## PPP5C (Serine/threonine-protein phosphatase), Equus caballus [F6RXJ7]

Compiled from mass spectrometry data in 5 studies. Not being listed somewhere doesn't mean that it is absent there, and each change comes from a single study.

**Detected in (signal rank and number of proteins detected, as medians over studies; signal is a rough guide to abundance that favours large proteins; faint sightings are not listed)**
  right atrium: rank 690 of 3900 (2 studies, 410 to 970)
  left ventricle: rank 700 of 3600 (2 studies, 390 to 1000)
  left atrium: rank 710 of 3100 (3 studies, 440 to 1000)
  myofibroblasts: rank 900 of 3200 (1 study)
  right ventricle: rank 1100 of 4600 (1 study)
  articular cartilage: rank 1800 of 3000 (1 study)